CEP44 – Centrosomal protein of 44 kDa, Homo sapiens

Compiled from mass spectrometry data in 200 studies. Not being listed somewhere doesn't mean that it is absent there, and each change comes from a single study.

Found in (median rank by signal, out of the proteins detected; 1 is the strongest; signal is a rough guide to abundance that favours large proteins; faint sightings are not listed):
* SK-N-BE(2) cells | #1100 of 6600 (2 studies, 900 to 1300)
* SK-N-BE(2) cells (Homo sapiens with Human alphaherpesvirus 3) | #1200 of 5600 (1 study)
* Flp-In 293 cells | #1400 of 7700 (1 study)
* embryoid bodies | #1100 of 4700 (1 study)
* iPSC-derived macrophages | #1600 of 9100 (1 study)
* neuroblastoma cells | #1100 of 2700 (2 studies, 1000 to 1300)
* KCNR cells | #2100 of 8700 (1 study)
* NB1 cells | #2200 of 8300 (2 studies, 1800 to 2700)
* SK-N-BE(2)-C cells | #1800 of 4700 (1 study)
* trophectoderm-like cells | #2600 of 8600 (1 study)
* Mast97 cells | #2700 of 8700 (1 study)
* MAST109 cells | #2700 of 8700 (1 study)
* BE(2)-C cells | #2200 of 5400 (2 studies, 2100 to 2200)
* SH-SY5Y cells | #2600 of 7500 (11 studies, middle half 2100 to 3000)
* cultured adipocytes | #2400 of 6000 (1 study)
* MCF-7 cells | #2900 of 8000 (5 studies, 1200 to 5900)
* BT-549 cells | #2800 of 7500 (1 study)
* HEK293 Flp-In cells | #3200 of 8400 (1 study)
* blood platelets | #2300 of 4100 (1 study)
* Ewing sarcoma cells | #3200 of 7300 (1 study)
* intestinal organoid monolayers (Homo sapiens with microbial community) | #3000 of 6300 (1 study)
* anterior lens capsule | #2900 of 5500 (1 study)
* HFFF-TERT fibroblasts (Homo sapiens with human cytomegalovirus) | #3000 of 5800 (1 study)
* MM.1S cells | #3300 of 6900 (4 studies, 2700 to 4800)
* induced neurons | #3500 of 7600 (1 study)
* choroid plexus organoids | #3300 of 6300 (1 study)
* naive pluripotent stem cells | #2700 of 4300 (1 study)
* fibroblasts (Homo sapiens with Murine respirovirus) | #3500 of 7300 (1 study)
* fibroblasts | #3500 of 7000 (2 studies)
* HepG2 cells | #3800 of 8200 (3 studies, 2800 to 4900)
* NCI-H292 cells | #3300 of 6000 (1 study)
* HEK293T cells | #3800 of 8000 (10 studies, middle half 3000 to 4300)
* GAMG cells | #3500 of 6600 (1 study)
* mesenchymal stem cells | #3700 of 7500 (1 study)
* NALM-6 cells | #3900 of 8100 (1 study)
* H460 cells | #3500 of 6500 (1 study)
* colon organoids | #3800 of 7500 (1 study)
* Jurkat cells | #3900 of 7500 (8 studies, middle half 3600 to 4200)
* T-ALL cells | #3900 of 7500 (1 study)
* K562 cells | #3700 of 6900 (16 studies, middle half 3200 to 3900)
* H441 cells | #4000 of 7700 (2 studies, 3100 to 4900)
* Hs 578T cells | #3400 of 5500 (1 study)
* intestinal organoid monolayers | #3700 of 6300 (1 study)
* HFFF2 cells (Homo sapiens with Human betaherpesvirus 5) | #3800 of 6800 (1 study)
* GSC456 glioblastoma stem cells | #3900 of 7000 (1 study)
* MDA-MB-231-LM2 cells | #3500 of 5600 (1 study)
* foreskin fibroblasts | #3200 of 4800 (1 study)
* A375 cells | #4400 of 8600 (2 studies, 4300 to 4500)
* lymphoma cell lines | #4500 of 9100 (1 study)
* urothelial cells | #4100 of 7500 (1 study)
* sperm | #3900 of 6800 (2 studies, 3400 to 4400)
* MDA-MB-231 cells | #3800 of 6400 (7 studies, 1900 to 5400)
* iPSC-derived cardiomyocytes | #5000 of 11000 (1 study)
* cultured breast cell line | #4000 of 6900 (1 study)
* MV4-11 cells | #4400 of 8400 (2 studies, 3900 to 4900)
* urothelial cells (Homo sapiens with BK polyomavirus) | #4200 of 7500 (1 study)
* RC-K8 cells | #4300 of 7800 (1 study)
* LM2 cells | #4200 of 7400 (1 study)
* dermal fibroblasts | #3700 of 5800 (4 studies, 2800 to 5100)
* OCI-Ly1 cells | #4400 of 7900 (1 study)
* Ewing sarcoma xenograft tumors (Homo sapiens with Mus musculus) | #3700 of 5600 (1 study)
* HFFF2 cells | #4100 of 6700 (1 study)
* JJN-3 cells | #4600 of 8400 (1 study)
* HEK293 cells | #4500 of 7900 (14 studies, middle half 3800 to 5300)
* dermal microvascular endothelial cells | #4100 of 6500 (1 study)
* Panc 10.05 cells | #3800 of 5500 (1 study)
* fibroblasts (Homo sapiens with human cytomegalovirus) | #4200 of 6600 (1 study)
* LNCaP cells | #4100 of 6300 (3 studies, 2800 to 5000)
* A2780 cells | #4400 of 7300 (1 study)
* U2OS cells | #4500 of 7500 (6 studies, 3500 to 5400)
* renal proximal tubular epithelial cells | #4500 of 7500 (1 study)
* SUM159PT cells | #4100 of 6000 (2 studies, 3800 to 4300)
* NCI-H929 cells | #4900 of 8500 (1 study)
* colon goblet cells | #4300 of 6800 (1 study)
* PSN1 cells | #5000 of 8900 (1 study)
* A549 cells | #4700 of 8000 (9 studies, middle half 4200 to 4700)
* renal proximal tubular epithelial cells (Homo sapiens with BK polyomavirus) | #4600 of 7500 (1 study)
* SaOS-2 cells | #4500 of 7000 (1 study)
* LPS141 cells | #4400 of 6600 (1 study)
* MIA PaCa-2 cells | #4500 of 7000 (1 study)
* SW480 cells | #5100 of 8800 (2 studies, 4900 to 5300)
* NCI-H1975 cells | #4800 of 7900 (1 study)
* HAP1 cells | #4600 of 7200 (8 studies, middle half 4200 to 4900)
* giant cell tumor of bone cells | #4600 of 7000 (1 study)
* HCT116 cells | #5400 of 9900 (2 studies, 3500 to 7400)
* fibroblasts (Homo sapiens with Human betaherpesvirus 5) | #4600 of 6900 (1 study)
* A-498 cells | #4800 of 7400 (1 study)
* breast | #4700 of 7300 (1 study)
* A549-hACE2 cells | #4600 of 6700 (1 study)
* HMC3 cells | #5000 of 8100 (2 studies)
* BLM cells | #4900 of 7700 (1 study)
* MEL202 R625G-DEG cells | #5000 of 7900 (1 study)
* A549-hACE2 cells (Homo sapiens with Severe acute respiratory syndrome coronavirus 2) | #4600 of 6700 (1 study)
* induced pluripotent stem cells | #5000 of 7800 (4 studies, 1500 to 6600)
* LS1034 cells | #5000 of 7900 (1 study)
* A431 cells | #5100 of 7900 (1 study)
* HT-1080 cells | #5200 of 8200 (1 study)
* medulloblastoma | #4800 of 7200 (1 study)
* hTERT RPE-1 cells | #5000 of 7800 (2 studies, 4800 to 5300)
* embryonic stem cells | #5600 of 9300 (2 studies, 5100 to 6000)
* SK-MEL-2 cells | #5200 of 8000 (1 study)
* U937 cells | #4900 of 7300 (1 study)
* VCaP cells | #4900 of 7100 (1 study)
* LP-1 cells | #5200 of 8100 (1 study)
* EA.hy926 cells | #5200 of 7900 (2 studies, 4500 to 5800)
* MCF10A cells | #5000 of 7200 (3 studies, 3800 to 5200)
* HFFF-TERT fibroblasts (Homo sapiens with Human betaherpesvirus 5) | #5200 of 7800 (1 study)
* CD4+ T cells | #5200 of 7700 (1 study)
* LS180 cells | #6100 of 11000 (1 study)
* NCI-H2030 cells | #5300 of 7900 (1 study)
* TT cells | #5400 of 8100 (1 study)
* DLD-1 cells | #5700 of 9300 (2 studies, 5700 to 5800)
* OPM-2 cells | #5400 of 8100 (1 study)
* SK-MEL-147 cells | #5400 of 8000 (1 study)
* lentoid bodies | #5700 of 8700 (1 study)
* MDA-MB-468 cells | #6300 of 11000 (1 study)
* Merkel cell carcinoma xenograft tumor (Homo sapiens with Mus musculus) | #6400 of 11000 (1 study)
* 1321N1 cells | #6500 of 11000 (1 study)
* BT-20 cells | #5600 of 8100 (1 study)
* Flp-In T-REx 293 cells | #5800 of 8300 (1 study)
* Huh7 cells | #6300 of 9800 (3 studies, 5000 to 6800)
* PC-3 cells | #6200 of 9000 (1 study)
* kidney tubular epithelial cells | #6400 of 9200 (1 study)
* SK-MEL-28 cells | #7000 of 11000 (1 study)

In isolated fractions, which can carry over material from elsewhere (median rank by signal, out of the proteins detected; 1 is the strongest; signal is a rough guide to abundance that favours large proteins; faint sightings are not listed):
* NGP cells, plasma membrane | #660 of 5500 (1 study)
* KE-37 cells, centrosomes | #490 of 3000 (1 study)
* NLF cells, plasma membrane | #910 of 4300 (1 study)

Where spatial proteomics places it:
* nucleus (UniProt gives cytoplasm and cytoskeleton) | U2OS cells, CFBE41o- cells
* microtubule cytoskeleton | HEK293 cells

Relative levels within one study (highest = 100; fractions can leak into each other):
* autonomic ganglia cancer cell lines 100, haematopoietic and lymphoid cancer cell lines 46, bone cancer cell lines 45, endometrium cancer cell lines 40, down to urinary tract cancer cells 27
* SUM149PT cells 100, T47D cells 87, HCC1143 cells 67, HCC1419 cells 65, down to MCF7 cells 48
* SK-N-AS cells 100, Jurkat cells 68, CAL-33 cells 52, HEK293T cells 38
* HLF cells 100, HLE cells 82, PLC/PRF/5 cells 57, HuH-1 cells 53, down to SNU-182 cells 29
* K562 cells 100, NCI-H1975 cells 48, LPS141 cells 47, Jurkat cells 43, down to MCF7 cells 13
* HLF cells 100, HLE cells 82, PLC/PRF/5 cells 57, HuH-1 cells 54, down to PH5CH-LTm cells 25

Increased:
* SBDS siRNA vs AllStars control siRNA, 2 days [human foreskin fibroblast line hFF]: 1.5× (n=3)
* COX6B1 knockout vs wild type [human HEK293 cells]: 1.9× (n=3)
* ATP5F1B knockout vs wild type [human HEK293 cells]: 2.1× (n=3)
* day 1 vs day 0 of neuronal differentiation [H9 human embryonic stem cells differentiating into induced neurons by NGN2 induction]: 1.4× (n=2)
* day 2 vs day 0 of neuronal differentiation [H9 human embryonic stem cells differentiating into induced neurons by NGN2 induction]: 1.5× (n=2)
* day 4 vs day 0 of neuronal differentiation [H9 human embryonic stem cells differentiating into induced neurons by NGN2 induction]: 1.7× (n=2)
* day 6 vs day 0 of neuronal differentiation [H9 human embryonic stem cells differentiating into induced neurons by NGN2 induction]: 1.7× (n=2)
* day 8 vs day 0 of neuronal differentiation [H9 human embryonic stem cells differentiating into induced neurons by NGN2 induction]: 1.4× (n=2)
* day 3 of neuronal differentiation vs undifferentiated iPSCs [human KOLF2.1J iPSCs differentiated into neurons in culture]: 1.8× (n=5)
* chronic BRAF-inhibitor resistant vs parental, both DMSO-treated [human K029A melanoma cells]: 1.7× (n=3)
* EZH2 inhibitor vs DMSO [human OCI-Ly8 diffuse large B cell lymphoma cells]: 1.6× (n=4)
* sotorasib plus JWJ-01-306 vs sotorasib alone (5 days) [human pancreatic ductal adenocarcinoma cells]: 1.7× (n=3)
* heterozygous USP7 knockout vs wild type, differentiated [human SH-SY5Y neuroblastoma cells]: 1.6× (n=3)
* MVA infection (12 h) vs mock-infected (12 h) [PMA-differentiated human THP-1 macrophages]: 2.4× (n=2)
* MVA infection with cytosine arabinoside (12 h) vs mock-infected (12 h) [PMA-differentiated human THP-1 macrophages]: 2.1× (n=2)

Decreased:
* osteogenic induction for 14 days vs growth medium (day 0), mock control cells [human ASC/TERT1 adipose-derived mesenchymal stem cells carrying an empty vector]: 1.8× (n=3)
* triple-negative breast tumor vs matched adjacent non-tumor tissue [surgically resected breast tissue from patients with triple-negative breast cancer]: 1.8× (n=9)
* YRDC knockdown vs control knockdown, both in high threonine medium [human GSC456 glioblastoma stem cells]: 1.4× (n=4)
* gefitinib-resistant HCC827/GR vs parental HCC827 [human HCC827 lung adenocarcinoma cells]: 2.7× (n=3)
* MG132 vs DMSO in cysteine-free medium [human HEK293T cells]: 2× (n=4)
* CD44 siRNA knockdown vs control [human Hs578T breast cancer cells]: 1.5× (n=3)
* serum starvation (0.01% FBS, 1 day) vs complete medium [proliferative early-passage human IMR90 lung fibroblasts]: 1.6× (n=3)
* induced hepatocytes vs iPSCs, both control [induced hepatocytes differentiated from human iPSCs in culture vs human induced pluripotent stem cells]: 2.2× (n=5)
* day 7 of neuronal induction vs undifferentiated iPSCs [human iPSC-derived cells carrying doxycycline-inducible NGN2, cultured feeder-free]: 2.6× (n=3)
* day 14 of neuronal induction vs undifferentiated iPSCs [human iPSC-derived cells carrying doxycycline-inducible NGN2, cultured feeder-free]: 2.8× (n=3)
* iPSC 201B7 vs parental dermal fibroblasts [human induced pluripotent stem cells 201B7 vs human dermal fibroblasts HDF1388 in culture]: 1.8× (n=3)
* day 7 of neuronal differentiation vs undifferentiated iPSCs [human KOLF2.1J iPSCs differentiated into neurons in culture]: 3.3× (n=5)
* day 10 of neuronal differentiation vs undifferentiated iPSCs [human KOLF2.1J iPSCs differentiated into neurons in culture]: 3.2× (n=5)
* day 7 of differentiation vs day 0 iPSCs [human Ff-I01 iPSCs differentiated into hepatocyte-like cells in 2D culture]: 1.8× (n=3)
* doxycycline-induced expanded PABPN1 (Ala16) vs vehicle [cytosolic fraction of human MB135 myoblasts with inducible PABPN1 Ala16]: 2.5× (n=3)
* long-term estrogen-deprived (LTED) vs parental, both serum-starved and unstimulated [human MCF7 breast cancer cells]: 1.8× (n=3)
* long-term estrogen-deprived (LTED) cells in their own estrogen-free medium vs parental cells in normal medium [human MCF7 breast cancer cells]: 1.6× (n=3)
* FT709 (10 µM, 24 h) vs DMSO [human MDA-MB-231 breast cancer cells]: 1.5× (n=4)
* radioresistant vs parental (radiosensitive) [human MDA-MB-231 triple-negative breast cancer cells]: 2.9× (n=3)
* 100 nM crenolanib vs DMSO control [human MOLM-14 acute myeloid leukemia cells]: 1.8× (n=3)
* sotorasib (5 days) vs DMSO [human pancreatic ductal adenocarcinoma cells]: 1.8× (n=3)
* day 3 vs day 0 of neuronal induction, 3D culture [human ReNcell neural stem cells differentiated into neurons]: 1.5× (n=2)
* day 18 vs day 0 of neuronal induction, 3D culture [human ReNcell neural stem cells differentiated into neurons]: 1.5× (n=2)
* retinoic acid (7 days) vs vehicle [human SH-SY5Y neuroblastoma cells]: quantified only in vehicle 7 d (n=3)
* differentiated vs undifferentiated, wild type [human SH-SY5Y neuroblastoma cells]: 2.8× (n=3)
* retinoic acid in 10% FBS for 6 days vs undifferentiated [human SH-SY5Y neuroblastoma cells]: 1.6× (n=3)
* retinoic acid in 3% FBS for 6 days vs undifferentiated [human SH-SY5Y neuroblastoma cells]: 2.4× (n=3)
* temozolomide for 6 days vs untreated [human U251 glioblastoma cells under continuous temozolomide treatment]: 1.8× (n=5)
* temozolomide for 10 days vs untreated [human U251 glioblastoma cells under continuous temozolomide treatment]: 1.8× (n=5)

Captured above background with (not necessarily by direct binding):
* RAF1 catalytic domain-TurboID vs GFP-TurboID, both in full medium [streptavidin pull-downs of biotinylated proteins from human cells with doxycycline-inducible TurboID fusions]: 2.6× (n=3)
* EGFP-MAST1 truncation mast27 pull-down vs EGFP alone [GFP-Trap pull-downs from human HEK293 cells overexpressing EGFP-tagged constructs]: 39× (n=3)
* EGFP-MAST1 truncation mast116 pull-down vs EGFP alone [GFP-Trap pull-downs from human HEK293 cells overexpressing EGFP-tagged constructs]: 51× (n=3)
* EGFP-MAST1 truncation mast168 pull-down vs EGFP alone [GFP-Trap pull-downs from human HEK293 cells overexpressing EGFP-tagged constructs]: 57× (n=3)
* anti-CCT3 IP vs mock IgG IP, nuclear fraction [pull-downs from the nuclear fraction of DSP-crosslinked human HEK293-F cells]: quantified only in nucleus CCT3 (n=4)
* PSMA4-BirA* pull-down vs BirA* alone [streptavidin pull-downs from human HEK293T (Flp-In T-REx 293) cells with tetracycline-induced expression of the biotin ligase BirA*, grown with biotin]: 2.7× (n=4)
* miniTurbo-mCherry-p62 proximity labelling vs mCherry-p62 without miniTurbo [streptavidin pull-downs of biotinylated proteins from human RPE1 cells stably expressing mCherry-p62]: 2.3× (n=4)
* TRF2 ChIP vs IgG ChIP [anti-telomere-factor ChIP pull-downs of crosslinked chromatin from human U2OS cells]: quantified only in TRF2 ChIP (n=4)
* TRF2 ChIP vs IgG ChIP [anti-TRF2 ChIP from crosslinked human U2OS cells vs anti-IgG ChIP from crosslinked human U2OS cells]: quantified only in TRF2 ChIP (n=4)

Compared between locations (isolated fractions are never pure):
* immortalized HCMEC/D3 cells vs primary HBMVEC [Homo sapiens]: 2.1× higher (n=3)
* HLE cells vs PH5CH hepatocytes [Homo sapiens]: 1.9× higher (n=3)

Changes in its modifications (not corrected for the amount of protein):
* S331 phosphorylation (Q9C0F1): 10% serum (10 min) vs untreated [human DLD-1 cells]: 6.4× higher (n=4)